Title: Mus musculus Constitutive coactivator of PPAR-gamma-like protein 1 (FAM120A) (entries 1 to 208 of 416)

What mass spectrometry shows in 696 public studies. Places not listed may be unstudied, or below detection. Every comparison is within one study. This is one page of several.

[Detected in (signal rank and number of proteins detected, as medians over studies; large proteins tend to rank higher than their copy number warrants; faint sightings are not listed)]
colon epithelium (Mus musculus with Citrobacter rodentium); rank 280 of 6300 (1 study)
liver endothelial cells; rank 230 of 4100 (1 study)
liver sinusoidal endothelial cells; rank 340 of 6500 (1 study)
proximal colon; rank 370 of 5900 (1 study)
ML-1 cells; rank 410 of 7000 (1 study)
B16-F10 cells; rank 440 of 7400 (1 study)
distal colon; rank 400 of 6000 (1 study)
pericytes; rank 380 of 5000 (1 study)
B16 cells; rank 410 of 5600 (1 study)
glomerular endothelial cells; rank 350 of 4000 (1 study)
ileum; rank 440 of 6100 (1 study)
TtT/GF cells; rank 250 of 2000 (1 study)
LLC cells; rank 460 of 5500 (1 study)
fibroblasts; rank 520 of 6400 (2 studies, 370 to 680)
podocytes; rank 480 of 5500 (2 studies, 470 to 500)
alveolar type 2 cells; rank 430 of 3700 (1 study)
skin fibroblasts; rank 520 of 5400 (1 study)
glomeruli; rank 750 of 9700 (1 study)
lung tumor; rank 550 of 5000 (2 studies, 390 to 710)
peritoneal exudate cells; rank 560 of 4700 (1 study)
mesangial cells; rank 480 of 3500 (1 study)
MutuDC cells; rank 680 of 6400 (1 study)
lung adenocarcinoma cells; rank 640 of 5500 (1 study)
diaphragm; rank 710 of 6100 (1 study)
lymph node T cells; rank 790 of 7000 (1 study)
forebrain excitatory neurons; rank 650 of 4700 (1 study)
intestinal crypts; rank 580 of 3800 (2 studies, 390 to 780)
cecum; rank 620 of 4200 (1 study)
colon epithelial cells; rank 670 of 4700 (5 studies, 340 to 1200)
forebrain; rank 860 of 7600 (1 study)
Th2 cells; rank 850 of 7200 (2 studies, 640 to 1100)
C2C12 cells; rank 790 of 6100 (2 studies, 780 to 790)
cortical astrocytes; rank 820 of 6500 (1 study)
cortical thymic epithelial cells; rank 550 of 2900 (1 study)
KP-1 cells; rank 620 of 3600 (1 study)
blood progenitor cells; rank 990 of 8300 (1 study)
posterior presomitic mesoderm; rank 940 of 7400 (1 study)
colon (Mus musculus with Citrobacter rodentium); rank 750 of 4700 (1 study)
cytotoxic T cells; rank 890 of 6600 (5 studies, 770 to 990)
IMG microglial cells; rank 980 of 7700 (2 studies, 910 to 1000)
iKras PDAC cells; rank 800 of 5100 (1 study)
hematopoietic stem cells; rank 780 of 4900 (2 studies, 420 to 1100)
bone marrow monocytes; rank 720 of 4100 (1 study)
hepatocellular carcinoma tumor; rank 380 of 1100 (1 study)
spinal cord neural stem cells; rank 860 of 5400 (1 study)
tenocytes; rank 940 of 6200 (1 study)
lung fibroblasts; rank 1000 of 7100 (1 study)
peritoneal mast cells; rank 820 of 4700 (1 study)
bEnd.3 cells; rank 880 of 5300 (2 studies, 680 to 1100)
anterior presomitic mesoderm; rank 1000 of 7500 (1 study)
gastric epithelial cells; rank 800 of 4400 (1 study)
neural stem cells; rank 780 of 4000 (3 studies, 460 to 2500)
Th17 cells; rank 830 of 4600 (2 studies, 570 to 1100)
osteoclasts; rank 720 of 3400 (1 study)
pancreatic cancer cells; rank 1000 of 7100 (1 study)
dorsal root ganglion; rank 1100 of 7900 (3 studies, 920 to 1300)
bone marrow inflammatory monocytes; rank 1000 of 6700 (1 study)
Ba/F3 cells; rank 880 of 4900 (3 studies, 830 to 1300)
ovary; rank 1100 of 6900 (2 studies, 740 to 1400)
cardiac endothelial cells; rank 590 of 2100 (1 study)
NCU10K cells; rank 770 of 3600 (1 study)
AML cells; rank 970 of 5600 (1 study)
Paneth cells (Mus musculus with Salmonella enterica); rank 880 of 4600 (1 study)
calvarial osteoblasts; rank 920 of 4800 (1 study)
large intestine; rank 1100 of 7300 (1 study)
kidney glomerulus; rank 1300 of 8800 (1 study)
muscle satellite cells; rank 700 of 2700 (1 study)
Paneth cells; rank 920 of 4600 (1 study)
thalamus; rank 1300 of 8800 (1 study)
somites; rank 1200 of 7500 (1 study)
intestinal organoids; rank 940 of 4600 (3 studies, 650 to 1200)
B cells; rank 1100 of 6000 (3 studies, 860 to 1400)
LM3 cells; rank 1100 of 5800 (1 study)
KPK cells; rank 870 of 3700 (1 study)
BV-2 cells; rank 1100 of 6000 (5 studies, 610 to 1400)
induced regulatory T cells; rank 880 of 3800 (1 study)
preosteoclasts; rank 1100 of 5600 (1 study)
preMegE bone marrow progenitors; rank 940 of 4200 (1 study)
spinal cord stem cell cultures; rank 1000 of 4900 (1 study)
macrophages; rank 1100 of 5500 (2 studies, 1000 to 1100)
immortalized bone marrow-derived macrophages; rank 980 of 4400 (5 studies, 690 to 2300)
leukemia stem cells; rank 1100 of 6100 (2 studies, 890 to 1400)
prefrontal cortex; rank 1100 of 5600 (4 studies, 880 to 1700)
cancer-associated fibroblasts; rank 1100 of 5500 (1 study)
bone marrow pro/pre-B cells; rank 960 of 4200 (1 study)
paw skin; rank 1200 of 6900 (2 studies, 900 to 1600)
lung endothelial cells; rank 450 of 900 (1 study)
activated B cells; rank 1300 of 7800 (2 studies, 1300 to 1400)
lung tumor-derived cells; rank 640 of 1800 (1 study)
preCFU-E bone marrow progenitors; rank 1000 of 4400 (1 study)
AML12 cells; rank 960 of 4100 (3 studies, 770 to 1600)
sublingual gland; rank 940 of 3900 (1 study)
activated splenocytes; rank 1100 of 5000 (1 study)
mini-oocytes; rank 1200 of 6000 (1 study)
embryonic fibroblasts; rank 1100 of 5000 (25 studies, middle half 770 to 1400)
E0771 cells; rank 1200 of 6000 (1 study)
CT26 cells; rank 720 of 2100 (1 study)
hepatoma cells; rank 1500 of 8600 (1 study)
jejunum; rank 1300 of 6700 (2 studies, 1000 to 1600)
bone marrow-derived macrophages; rank 1000 of 4300 (12 studies, middle half 900 to 1500)
spleen B cells; rank 1200 of 5900 (2 studies)
small intestine; rank 1200 of 6000 (2 studies, 1100 to 1400)
intestinal epithelial cells; rank 1400 of 7300 (1 study)
kidney cortex; rank 680 of 1800 (1 study)
abscess interface (Mus musculus with Staphylococcus aureus); rank 760 of 2200 (1 study)
Y1 cells; rank 940 of 3400 (1 study)
T-cell blasts; rank 1000 of 4100 (1 study)
pancreatic cancer organoids; rank 1200 of 5100 (1 study)
primary myoblasts; rank 1200 of 5000 (2 studies, 790 to 1500)
pancreatic islets; rank 1300 of 5900 (5 studies, 880 to 1700)
primary hepatocytes; rank 1200 of 4900 (2 studies, 740 to 1600)
embryo head; rank 1400 of 7400 (1 study)
neocortex; rank 1200 of 5100 (1 study)
MEF cells; rank 1200 of 5100 (1 study)
kidney tubules; rank 1300 of 6100 (2 studies, 1200 to 1400)
mast cells; rank 1400 of 6600 (1 study)
CLU177 cells; rank 1100 of 4100 (1 study)
CD4+ T cells; rank 1400 of 6600 (8 studies, middle half 1300 to 1600)
N9 microglia; rank 1300 of 6300 (1 study)
CD8+ T cells; rank 1400 of 6600 (13 studies, middle half 950 to 1900)
heart endothelial cells; rank 490 of 820 (1 study)
colon absorptive progenitor cells; rank 690 of 1600 (1 study)
liver; rank 1200 of 4800 (87 studies, middle half 880 to 1500)
RIL-175 cells; rank 750 of 1900 (1 study)
T cells; rank 1300 of 6100 (3 studies, 960 to 1400)
alveolar macrophages; rank 1100 of 4000 (1 study)
heart left ventricle; rank 1200 of 5000 (3 studies, 950 to 1500)
back skin; rank 1000 of 3600 (1 study)
immortalized macrophages; rank 1000 of 3400 (2 studies, 920 to 1100)
RAW264.7 cells; rank 1200 of 5100 (4 studies, 1200 to 1400)
colon crypt stem cells; rank 700 of 1600 (1 study)
cortical neurons (Mus musculus with West Nile virus); rank 1200 of 4800 (1 study)
kidney abscess (Mus musculus with Staphylococcus aureus); rank 800 of 2100 (1 study)
cultured microglia; rank 1500 of 7000 (1 study)
colon secretory progenitor cells; rank 590 of 1100 (1 study)
submandibular gland; rank 1100 of 3900 (1 study)
nucleus pulposus; rank 1200 of 4300 (1 study)
neural retina; rank 1400 of 6200 (2 studies, 810 to 2000)
kidney; rank 1300 of 5200 (24 studies, middle half 1100 to 1800)
naive CD8+ T cells; rank 1200 of 4700 (2 studies, 1100 to 1400)
NIH-3T3 cells; rank 1300 of 4900 (7 studies, 720 to 2000)
spinal cord macrophages; rank 1700 of 8400 (1 study)
MIN6 cells; rank 1400 of 5600 (2 studies, 890 to 1800)
peritoneal macrophages; rank 1500 of 6800 (1 study)
liver-recruited macrophages; rank 1200 of 4600 (1 study)
MPC3 cells; rank 940 of 2500 (1 study)
dentate gyrus granule cell layer; rank 1100 of 3700 (1 study)
spermatocytes; rank 1600 of 7000 (1 study)
lineage-negative bone marrow cells; rank 1200 of 4000 (1 study)
natural killer cells; rank 1300 of 4600 (2 studies, 990 to 1500)
thymus; rank 1700 of 7800 (3 studies, 790 to 1900)
cortico-hippocampal neurons; rank 1200 of 4000 (1 study)
kidney medullary cells; rank 1200 of 4200 (1 study)
hepatocytes; rank 1400 of 5300 (4 studies, 270 to 2100)
hippocampal neurons; rank 1600 of 7300 (2 studies, 1500 to 1800)
naive CD4+ T cells; rank 1100 of 3500 (4 studies, 1100 to 2200)
inhibitory forebrain neurons; rank 1200 of 3800 (1 study)
cardiomyocytes; rank 1200 of 3900 (2 studies, 1100 to 1300)
forepaw; rank 1100 of 3500 (1 study)
corpus callosum; rank 1400 of 5100 (2 studies, 920 to 1800)
stomach; rank 1700 of 7700 (3 studies, 1400 to 1700)
colonic mucus; rank 750 of 1500 (1 study)
activated CD4+ T cells; rank 1300 of 4600 (2 studies, 1100 to 1600)
thoracic aorta; rank 1700 of 7900 (1 study)
colon; rank 1100 of 3300 (12 studies, middle half 910 to 1500)
colon tuft cells; rank 560 of 830 (1 study)
reprogrammed hepatocytes; rank 1200 of 3800 (1 study)
lung; rank 1400 of 5400 (20 studies, middle half 1100 to 1900)
epididymal white adipose tissue; rank 1500 of 5500 (4 studies, 1300 to 2200)
cortical neurons; rank 1500 of 5500 (7 studies, 910 to 3200)
olfactory bulb; rank 1200 of 3600 (1 study)
spleen; rank 1600 of 6300 (12 studies, middle half 1200 to 2000)
astrocytes; rank 1700 of 6800 (2 studies, 1200 to 2100)
muscle stem cells; rank 1500 of 5900 (2 studies, 1300 to 1800)
colon enterocytes; rank 780 of 1500 (1 study)
lymph node fibroblastic reticular cells; rank 1100 of 2800 (1 study)
skin; rank 1500 of 5500 (2 studies, 1100 to 2000)
cecal submucosal edema; rank 930 of 2100 (1 study)
Hoxb8-derived macrophages; rank 1500 of 5100 (2 studies, 1400 to 1600)
hematopoietic progenitor cells; rank 1700 of 6600 (1 study)
pancreas; rank 1700 of 7000 (3 studies, 360 to 2300)
retina; rank 1100 of 3100 (15 studies, middle half 920 to 1500)
bone marrow-derived dendritic cells (Mus musculus with Murine coronavirus); rank 1000 of 2600 (1 study)
small intestine epithelium; rank 1400 of 4200 (2 studies, 1000 to 1700)
intestine; rank 1800 of 7600 (3 studies, 990 to 3200)
Pfa1 cells; rank 1300 of 4100 (1 study)
glomerulus; rank 1400 of 4200 (5 studies, 760 to 1700)
calvaria; rank 1400 of 4600 (1 study)
cerebral cortex; rank 1500 of 4800 (14 studies, middle half 1200 to 2000)
type II pneumocytes; rank 850 of 1600 (1 study)
Neuro-2a cells; rank 1800 of 6900 (3 studies, 1800 to 3200)
BMA3.1A7 cells; rank 1600 of 5500 (1 study)
aortic root; rank 1100 of 2400 (1 study)
C2C12 myoblasts; rank 890 of 1700 (1 study)
neuroblastoma tumor; rank 2000 of 8200 (2 studies, 1800 to 2100)
bone marrow neutrophils; rank 1400 of 4000 (3 studies, 1000 to 2300)
cardiac outflow tract; rank 1800 of 6200 (1 study)
bone marrow-derived dendritic cells; rank 1200 of 2900 (2 studies, 1100 to 1300)
splenic CD4+ T cells; rank 930 of 1700 (1 study)
marginal zone B cells; rank 1600 of 4900 (1 study)
splenic marginal zone B cells; rank 1600 of 4900 (1 study)
striatum; rank 1700 of 5400 (6 studies, 870 to 2300)
subcutaneous adipose tissue; rank 2100 of 8700 (1 study)
pulmonary artery smooth muscle cells; rank 1100 of 2200 (1 study)
small cell lung cancer cells; rank 1700 of 5700 (1 study)
brain; rank 1700 of 5200 (40 studies, middle half 1300 to 2400)
visceral adipose tissue; rank 2200 of 8700 (1 study)
NSC-34 cells; rank 1800 of 6300 (1 study)